PEX19 (Peroxisomal biogenesis factor 19) in Homo sapiens [P40855] (entries 1 to 263 of 527)

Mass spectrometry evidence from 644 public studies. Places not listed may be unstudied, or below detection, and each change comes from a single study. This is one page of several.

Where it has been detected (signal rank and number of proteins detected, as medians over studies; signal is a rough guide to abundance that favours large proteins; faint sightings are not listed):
- mammary xenograft tumor (Homo sapiens with Mus musculus) [no. 600 of 8100 (1 study)]
- lymph node perfusate [no. 360 of 1500 (1 study)]
- iPSC-derived neuronal cells [no. 920 of 7600 (1 study)]
- synovial fibroblasts [no. 560 of 2200 (1 study)]
- SGBS preadipocytes [no. 620 of 2600 (1 study)]
- MCF7 and T47D cells [no. 1100 of 7400 (1 study)]
- BeWo b30 cells [no. 860 of 4000 (1 study)]
- aortic smooth muscle cells [no. 1000 of 5300 (1 study)]
- SiHa cells (Homo sapiens with Human papillomavirus type 16) [no. 950 of 3900 (1 study)]
- MDA-MB-436 cells [no. 610 of 1600 (1 study)]
- LNCaP AI cells [no. 1300 of 6700 (1 study)]
- NT2-D1 cells [no. 1200 of 4800 (1 study)]
- lymphoma cell lines [no. 1700 of 9100 (1 study)]
- pancreatic cancer cell lines [no. 1000 of 3500 (1 study)]
- MRC-5 cells [no. 1400 of 5900 (1 study)]
- NB1 cells [no. 1600 of 8300 (2 studies, 1000 to 2200)]
- SNU-C5 cells [no. 1600 of 8000 (1 study)]
- Huh7 xenograft tumor (Homo sapiens with Mus musculus) [no. 1200 of 4400 (1 study)]
- SNU-C5 cells (Homo sapiens with Escherichia coli) [no. 1800 of 9100 (1 study)]
- OPM-2 cells [no. 1700 of 8100 (1 study)]
- MRC-5 cells (Homo sapiens with Simian adenovirus Y25 with Severe acute respiratory syndrome coronavirus 2) [no. 1500 of 5900 (1 study)]
- telencephalic organoids [no. 1500 of 5900 (1 study)]
- subcutaneous adipose tissue [no. 1200 of 3600 (2 studies, 850 to 1500)]
- fibroblasts (Homo sapiens with Murine respirovirus) [no. 1700 of 7300 (1 study)]
- endothelial colony forming cells [no. 1800 of 8300 (1 study)]
- T-ALL cells [no. 1700 of 7500 (1 study)]
- NCI-H929 cells [no. 1900 of 8500 (1 study)]
- kidney tubular epithelial cells [no. 1900 of 9200 (1 study)]
- cultured breast cell line [no. 1700 of 6900 (1 study)]
- MFM223 and MDA-MB-231 cells [no. 1700 of 6900 (1 study)]
- SeAx cells [no. 1200 of 3500 (1 study)]
- iPSC-derived neural cells [no. 1900 of 8300 (1 study)]
- ERα-CALUX cells [no. 1400 of 4700 (1 study)]
- AC16 cells (Homo sapiens with Severe acute respiratory syndrome coronavirus 2) [no. 1400 of 4400 (1 study)]
- THP-1 macrophages (Homo sapiens with Vaccinia virus) [no. 1800 of 7200 (1 study)]
- AsPC-1 cells [no. 1800 of 6700 (1 study)]
- mesenchymal stem cells [no. 1800 of 6900 (2 studies, 1300 to 2400)]
- neural progenitor cells [no. 1900 of 7300 (3 studies, 1800 to 3600)]
- PC-3 cells [no. 1800 of 6400 (5 studies, 840 to 2800)]
- visceral adipose tissue [no. 890 of 1600 (1 study)]
- EBC-1 cells [no. 1600 of 5000 (2 studies, 1500 to 1700)]
- RERF-LC-KJ cells [no. 1300 of 3300 (1 study)]
- kidney organoids [no. 1300 of 3500 (1 study)]
- ABC-1 cells [no. 1300 of 3300 (1 study)]
- U1 cells (Homo sapiens with Human immunodeficiency virus 1) [no. 1800 of 6400 (1 study)]
- ovarian clear cell carcinoma cells [no. 1800 of 6100 (1 study)]
- KMS-34 cells [no. 1600 of 4700 (1 study)]
- THP-1 macrophages [no. 1600 of 4800 (6 studies, 750 to 2600)]
- monocyte-derived mature dendritic cells (Homo sapiens with Human alphaherpesvirus 2) [no. 1400 of 3900 (1 study)]
- HK-2 cells (Homo sapiens with Severe acute respiratory syndrome coronavirus 2) [no. 1500 of 4300 (1 study)]
- mature monocyte-derived dendritic cells (Homo sapiens with human herpesvirus 2) [no. 1400 of 3800 (1 study)]
- K029A cells [no. 1900 of 6300 (1 study)]
- THP-1 cells [no. 1700 of 5100 (5 studies, 1400 to 2500)]
- colorectal cancer organoids [no. 1900 of 6300 (2 studies, 1500 to 2200)]
- LP-1 cells [no. 2100 of 8100 (1 study)]
- monocyte-derived mature dendritic cells [no. 1500 of 3900 (1 study)]
- skeletal muscle [no. 1700 of 5100 (1 study)]
- A375R cells [no. 1800 of 5600 (1 study)]
- U937 cells [no. 1700 of 4900 (5 studies, 1200 to 2800)]
- AMO-1 cells [no. 1700 of 5300 (1 study)]
- QBI-293 cells [no. 2000 of 7000 (1 study)]
- monocyte-derived mature dendritic cells (Homo sapiens with Human alphaherpesvirus 1) [no. 1500 of 3900 (1 study)]
- 1BR3-hTERT cells [no. 2100 of 7400 (1 study)]
- head and neck squamous cell carcinoma tumor [no. 2300 of 9200 (1 study)]
- A-498 cells [no. 2100 of 7400 (1 study)]
- bile duct [no. 1700 of 4600 (1 study)]
- naive pluripotent stem cells [no. 1600 of 4300 (1 study)]
- hepatocytes [no. 1400 of 3300 (3 studies, 990 to 1600)]
- myocardium [no. 1900 of 6000 (1 study)]
- colorectal tumor [no. 2500 of 10000 (1 study)]
- hTERT RPE-1 cells [no. 2100 of 7100 (3 studies, 1500 to 2600)]
- Flp-In 293 cells [no. 2200 of 7700 (1 study)]
- bronchial epithelial cells (Homo sapiens with Severe acute respiratory syndrome coronavirus 2) [no. 1800 of 5400 (1 study)]
- bronchial epithelial cells [no. 1800 of 5500 (1 study)]
- cancer cell lines [no. 2000 of 6600 (1 study)]
- JJN-3 cells [no. 2300 of 8400 (1 study)]
- HaCaT cells (Homo sapiens with Human alphaherpesvirus 1) [no. 2000 of 5800 (1 study)]
- intestinal epithelial cell monolayers [no. 1900 of 5500 (1 study)]
- bronchial epithelial cells (Homo sapiens with Severe acute respiratory syndrome-related coronavirus) [no. 1900 of 5400 (1 study)]
- DAOY cells [no. 2200 of 7000 (1 study)]
- THP-1 cells (Homo sapiens with Mycobacterium marinum) [no. 1500 of 3100 (1 study)]
- HepaRG cells [no. 1100 of 1800 (1 study)]
- RKO cells [no. 2100 of 6500 (4 studies, 1700 to 3600)]
- KBM-7 cells [no. 2300 of 7500 (1 study)]
- glioblastoma primary cells [no. 1500 of 3200 (1 study)]
- CHME3 cells [no. 1600 of 3800 (1 study)]
- differentiated neural progenitor cells [no. 2100 of 5900 (1 study)]
- A549-ACE2 cells (Homo sapiens with Severe acute respiratory syndrome-related coronavirus) [no. 2000 of 5700 (1 study)]
- ACH-3P cells [no. 1400 of 2600 (1 study)]
- RPMI-8226 cells [no. 2100 of 6200 (2 studies, 1400 to 2800)]
- double-positive cells [no. 2100 of 5800 (1 study)]
- U2OS cells [no. 2100 of 5900 (14 studies, middle half 1900 to 2400)]
- Hep3B2.1-7 cells [no. 2200 of 6600 (1 study)]
- Panc 10.05 cells [no. 2000 of 5500 (1 study)]
- MM.1S cells [no. 2000 of 5400 (5 studies, 1500 to 2900)]
- Ramos cells [no. 1800 of 4300 (4 studies, 380 to 2300)]
- glioma stem cells [no. 2500 of 8500 (2 studies, 2300 to 2800)]
- 22Rv1 cells [no. 2000 of 5500 (4 studies, 740 to 2800)]
- KURAMOCHI cells [no. 2000 of 5100 (1 study)]
- granulosa cells [no. 1700 of 4000 (4 studies, 1400 to 3600)]
- A549-ACE2 cells (Homo sapiens with Severe acute respiratory syndrome coronavirus 2) [no. 2000 of 5400 (2 studies)]
- iPSC-derived microglia [no. 2200 of 6500 (1 study)]
- mature monocyte-derived dendritic cells [no. 1700 of 3800 (1 study)]
- SNU-423 cells [no. 2300 of 6600 (1 study)]
- mature monocyte-derived dendritic cells (Homo sapiens with human herpesvirus 1) [no. 1700 of 3800 (1 study)]
- T24 cells [no. 2500 of 7700 (2 studies, 2400 to 2500)]
- RCC4 cells [no. 2200 of 6300 (1 study)]
- BEAS-2B cells [no. 2000 of 5100 (2 studies, 1600 to 2400)]
- Expi293F cells [no. 1600 of 3400 (1 study)]
- hepatocyte spheroids [no. 1700 of 3400 (2 studies, 1600 to 1700)]
- A549-ACE2 cells [no. 2100 of 5400 (2 studies)]
- trophoblast stem cells [no. 1900 of 4400 (1 study)]
- iPSC-derived dopaminergic neurons [no. 2700 of 8800 (1 study)]
- liver [no. 2000 of 4900 (11 studies, middle half 1700 to 2400)]
- HEK293T cells [no. 2100 of 5600 (39 studies, middle half 1500 to 2700)]
- ARPE-19 cells [no. 2600 of 8300 (1 study)]
- synovial membrane [no. 2400 of 7000 (1 study)]
- blood platelets [no. 1800 of 4100 (1 study)]
- esophagus [no. 2200 of 6000 (1 study)]
- H460 cells [no. 2300 of 6500 (1 study)]
- HaCaT cells [no. 2200 of 5800 (3 studies, 1900 to 2500)]
- pluripotent stem cell-derived neurons [no. 1800 of 4100 (1 study)]
- renal proximal tubular epithelial cells [no. 2500 of 7500 (1 study)]
- urothelial cells (Homo sapiens with BK polyomavirus) [no. 2500 of 7500 (1 study)]
- iPSC-derived astrocytes (Homo sapiens with JC polyomavirus) [no. 2500 of 7600 (1 study)]
- urothelial cells [no. 2500 of 7500 (1 study)]
- dental pulp stem cells [no. 1900 of 4400 (1 study)]
- MOLT-4 cells [no. 2200 of 5600 (2 studies, 1900 to 2500)]
- A431 cells [no. 2300 of 6200 (2 studies, 2000 to 2700)]
- Jurkat cells [no. 2300 of 5900 (14 studies, middle half 2100 to 2900)]
- skeletal muscle myotubes [no. 1700 of 3300 (1 study)]
- SK-OV-3 cells [no. 1600 of 2800 (2 studies, 680 to 2500)]
- HEK293T cells (Homo sapiens with Severe acute respiratory syndrome coronavirus 2) [no. 2200 of 5200 (1 study)]
- MCF10A cells [no. 2400 of 6300 (5 studies, 2100 to 4000)]
- embryonic stem cells [no. 2600 of 7200 (3 studies, 1700 to 3800)]
- SCC13 cells [no. 2000 of 4400 (1 study)]
- MDA-MB-468 cells [no. 2800 of 8800 (2 studies, 2700 to 3000)]
- A549 cells (Homo sapiens with Simian adenovirus Y25 with Severe acute respiratory syndrome coronavirus 2) [no. 2400 of 6400 (1 study)]
- renal proximal tubular epithelial cells (Homo sapiens with BK polyomavirus) [no. 2600 of 7500 (1 study)]
- A2780 cells [no. 2400 of 6100 (4 studies, 1200 to 3000)]
- cerebral organoids [no. 2500 of 6500 (6 studies, 1700 to 4800)]
- SH-SY5Y cells [no. 2700 of 7500 (11 studies, middle half 2100 to 3100)]
- iPS cells [no. 2600 of 7100 (2 studies, 2500 to 2700)]
- HEK293A cells [no. 2000 of 4400 (1 study)]
- intestine [no. 1400 of 2200 (1 study)]
- hippocampus [no. 2000 of 4100 (1 study)]
- TEX cells [no. 2500 of 6800 (1 study)]
- neurons [no. 2300 of 5800 (1 study)]
- SK-N-BE(2) cells [no. 2400 of 6000 (1 study)]
- QH cells [no. 1800 of 3500 (1 study)]
- monocytes [no. 1900 of 3900 (1 study)]
- cancer-associated fibroblasts [no. 2500 of 6400 (1 study)]
- iPSC-derived cardiomyocytes [no. 2500 of 6200 (3 studies, 1500 to 2900)]
- HFFF-TERT fibroblasts [no. 2600 of 6900 (2 studies, 1600 to 3600)]
- HFFF2 cells [no. 2600 of 6700 (1 study)]
- LS180 cells [no. 3300 of 11000 (1 study)]
- DLD-1 cells [no. 3000 of 8900 (3 studies, 2800 to 3000)]
- SW1990 cells [no. 2600 of 7000 (1 study)]
- monocyte-derived macrophages [no. 2400 of 5800 (5 studies, 1500 to 4100)]
- WPMY-1 cells [no. 1800 of 3100 (1 study)]
- premotor cortex [no. 1900 of 3700 (1 study)]
- LNCaP cells [no. 2500 of 6100 (6 studies, 920 to 3900)]
- sperm [no. 2600 of 6800 (2 studies, 1300 to 4000)]
- HPAC cells [no. 2500 of 6100 (1 study)]
- PANC-1 cells [no. 2700 of 7200 (4 studies, 1400 to 4300)]
- white matter [no. 2700 of 6900 (1 study)]
- iPSC-derived midbrain progenitor cells [no. 2600 of 6700 (1 study)]
- HFFF-TERT fibroblasts (Homo sapiens with Vaccinia virus) [no. 2700 of 6900 (2 studies, 1600 to 3700)]
- HUVEC [no. 3000 of 8500 (3 studies, 2300 to 4300)]
- BT-20 cells [no. 2900 of 8100 (1 study)]
- MIA PaCa-2 cells [no. 2500 of 6100 (6 studies, 1300 to 5200)]
- intrahepatic cholangiocarcinoma cell lines [no. 1700 of 2700 (1 study)]
- HMy2.C1R cells [no. 2800 of 7700 (1 study)]
- SK-MEL-28 cells [no. 3400 of 11000 (1 study)]
- induced neurons [no. 2800 of 7600 (3 studies, 1600 to 4200)]
- HCCLM3 cells [no. 2500 of 5800 (1 study)]
- Mast97 cells [no. 3000 of 8700 (1 study)]
- SCC61 cells [no. 1900 of 3300 (1 study)]
- A375 cells [no. 2500 of 5800 (11 studies, middle half 2000 to 2900)]
- NCI-H1568 cells [no. 2800 of 7200 (1 study)]
- tumor [no. 2600 of 6200 (1 study)]
- gastric cancer cell lines [no. 2900 of 7500 (1 study)]
- skin-derived mast cells [no. 2100 of 4100 (1 study)]
- T47D cells [no. 2500 of 5900 (3 studies, 2200 to 2700)]
- LM3 cells [no. 2400 of 5300 (1 study)]
- dermal microvascular endothelial cells [no. 2700 of 6700 (2 studies, 1800 to 3600)]
- pancreatic neuroendocrine neoplasm [no. 2800 of 7000 (1 study)]
- HEK293 cells [no. 2700 of 6300 (30 studies, middle half 2200 to 3500)]
- A549 cells (Homo sapiens with Severe acute respiratory syndrome coronavirus 2) [no. 2600 of 6000 (2 studies, 2500 to 2800)]
- BT-474 cells [no. 3000 of 8000 (2 studies, 2800 to 3300)]
- KCNR cells [no. 3200 of 8700 (1 study)]
- JSQ-3 cells [no. 1900 of 3300 (1 study)]
- A549 cells (Homo sapiens with Influenza A virus) [no. 2900 of 7100 (4 studies, 2500 to 5200)]
- leukemic stem/progenitor cells [no. 3000 of 7800 (1 study)]
- cortical organoids [no. 2400 of 4900 (1 study)]
- A549-hACE2 cells [no. 2800 of 6700 (1 study)]
- cerebral cortex [no. 2600 of 5600 (1 study)]
- WM239A cells [no. 2900 of 7200 (1 study)]
- SW480 cells [no. 3200 of 8500 (2 studies, 3000 to 3300)]
- GSC456 glioblastoma stem cells [no. 2900 of 7000 (1 study)]
- induced pluripotent stem cells [no. 3000 of 7700 (11 studies, middle half 2600 to 3800)]
- MD55A3 cells [no. 3000 of 7700 (1 study)]
- Caco-2 cells [no. 2500 of 5200 (5 studies, 1800 to 5100)]
- pancreatic islets [no. 2500 of 5200 (2 studies, 1300 to 3700)]
- NALM-6 cells [no. 3100 of 8100 (1 study)]
- MDA-MB-231 cells [no. 2400 of 4900 (18 studies, middle half 2200 to 2900)]
- SK-MEL-239 cells [no. 2400 of 4700 (1 study)]
- Caco-2 cells (Homo sapiens with Severe acute respiratory syndrome coronavirus 2) [no. 2400 of 4900 (3 studies, 1900 to 3200)]
- NCI-H2030 cells [no. 2600 of 5600 (2 studies, 2400 to 2900)]
- right atrium [no. 2500 of 5200 (2 studies, 2200 to 2900)]
- N/TERT-1 keratinocytes [no. 2900 of 6900 (1 study)]
- kidney tubulointerstitium [no. 2900 of 6800 (1 study)]
- frontal cortex [no. 2000 of 3300 (1 study)]
- OCI-AML2 cells [no. 2300 of 4400 (1 study)]
- colon cancer cells [no. 2700 of 6100 (1 study)]
- iPSC-derived neurons [no. 2600 of 5600 (2 studies, 2000 to 3300)]
- AC16 cells [no. 2900 of 6500 (2 studies, 2700 to 3000)]
- A549-hACE2 cells (Homo sapiens with Severe acute respiratory syndrome coronavirus 2) [no. 2900 of 6700 (1 study)]
- Caki-1 cells [no. 2100 of 3400 (1 study)]
- RPE1 cells [no. 2200 of 3800 (2 studies, 2100 to 2300)]
- Huh-7 Lunet cells [no. 1900 of 2700 (1 study)]
- breast tumor [no. 3000 of 6700 (1 study)]
- MAST109 cells [no. 3400 of 8700 (1 study)]
- T cells [no. 2700 of 5400 (1 study)]
- SW480 and SW620 cells [no. 2200 of 3700 (1 study)]
- lung [no. 3400 of 8800 (3 studies, 2200 to 3600)]
- 1321N1 cells [no. 3800 of 11000 (1 study)]
- Kasumi-1 cells [no. 2400 of 4300 (2 studies)]
- fibroblasts (Homo sapiens with human cytomegalovirus) [no. 3000 of 6600 (1 study)]
- HFFF2 cells (Homo sapiens with Human betaherpesvirus 5) [no. 3000 of 6800 (1 study)]
- left atrium [no. 2700 of 5300 (1 study)]
- HAP1 cells [no. 3100 of 7100 (9 studies, middle half 2200 to 4900)]
- teratoma [no. 2200 of 3400 (1 study)]
- melanoma cells [no. 2900 of 6100 (2 studies, 2500 to 3300)]
- glioblastoma stem cells [no. 2200 of 3400 (1 study)]
- HUVEC-CS cells [no. 2800 of 5900 (1 study)]
- brown adipocytes [no. 2000 of 3100 (1 study)]
- MCF7 cells [no. 3000 of 6600 (11 studies, middle half 2700 to 3500)]
- dentate gyrus [no. 2600 of 4900 (1 study)]
- A549 cells (Homo sapiens with Influenza B virus) [no. 2700 of 5300 (1 study)]
- neuroblastoma cells [no. 2300 of 3800 (1 study)]
- mobilized peripheral blood CD34+ cells [no. 3400 of 8300 (1 study)]
- stem cell-derived islets [no. 2600 of 4700 (1 study)]
- HBEC3-KT cells [no. 2500 of 4600 (1 study)]
- pheochromocytoma cells [no. 2200 of 3600 (1 study)]
- T2 cells [no. 2600 of 4700 (1 study)]
- BT-549 cells [no. 3200 of 7200 (2 studies, 2600 to 3700)]
- AGS cells [no. 3000 of 6400 (2 studies, 2500 to 3500)]
- meibomian gland carcinoma cells [no. 2300 of 3800 (1 study)]
- LPS141 cells [no. 3100 of 6600 (1 study)]
- HepG2 cells [no. 2700 of 5000 (9 studies, middle half 2100 to 4000)]
- fibroblasts [no. 3200 of 7300 (3 studies, 1500 to 4600)]
- neural stem cells [no. 3500 of 8400 (2 studies, 3000 to 3900)]
- SQ20B cells [no. 2200 of 3200 (1 study)]
- BJ-5ta cells [no. 3000 of 6400 (1 study)]
- prefrontal cortex [no. 3500 of 8500 (1 study)]
- testis [no. 2900 of 5700 (1 study)]
- H9 embryonic stem cells [no. 2600 of 4600 (1 study)]
- left ventricle [no. 2900 of 5600 (4 studies, 2200 to 3500)]
- choroid plexus organoids [no. 3100 of 6300 (1 study)]
- OVSAHO cells [no. 2700 of 5000 (1 study)]
- skin fibroblasts [no. 2600 of 4500 (1 study)]
- BxPC-3 cells [no. 2300 of 3400 (1 study)]